# Polar metabolites in Kabuli chickpea seeds (Cicer arietinum) by HILIC LC-MS, negative mode

Kabuli chickpeas bought at grocery stores were freeze-dried and ground, and the powder was analysed for small polar molecules. Legume seeds store sucrose and raffinose-family sugars, which are built from galactinol, and many legumes accumulate malonic acid. Ranks reflect ionization in negative mode as well as abundance.

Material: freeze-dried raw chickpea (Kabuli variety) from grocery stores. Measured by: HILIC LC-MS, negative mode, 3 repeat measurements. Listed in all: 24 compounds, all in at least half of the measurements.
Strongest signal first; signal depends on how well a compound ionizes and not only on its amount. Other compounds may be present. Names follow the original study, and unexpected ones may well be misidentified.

• Malic acid
• Sucrose
• Malonic acid
• Pentonic acid (tentative)
• 3-Hydroxy-3-methylglutaric acid
• myo-Inositol
• 2-Oxoglutaric acid
• Ribonic acid
• Lyxonic acid
• Isocitric lactone
• Gulonic acid (tentative)
• Glycerophosphoinositol (tentative)
• Galactinol
• 2,4-Dihydroxybutyric acid
• Methylsuccinic acid
• 2-Hydroxyadipic acid
• Maleic acid
• Arabitol or Xylitol
• Galactitol
• 2-Hydroxybehenic acid
• Ribitol
• Glutaric acid
• 3-Methylglutaric acid or 2-Methylglutaric acid
• 3-Methylglutaconic acid

Malonic acid ranks high, a known feature of legume tissues, and sucrose is the main sugar detected. Galactinol, the galactose donor for raffinose-family sugars in seeds, is present.